Title: Pseudomonas putida PP_4564 (Lipoprotein)

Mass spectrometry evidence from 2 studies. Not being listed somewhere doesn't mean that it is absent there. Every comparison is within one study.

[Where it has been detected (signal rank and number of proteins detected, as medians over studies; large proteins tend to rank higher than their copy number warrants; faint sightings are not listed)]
cultured cells  no. 2200 of 3700 (1 study)

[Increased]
24 h vs 8 h in deepwell plates, in Pseudomonas putida KT2440 engineered strain 2595: quantified only in deepwell 24 h (n=3)

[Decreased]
50 uM PQQ vs DMSO, start-phase culture, in Pseudomonas putida KT2440 cells: 2.5× (n=4)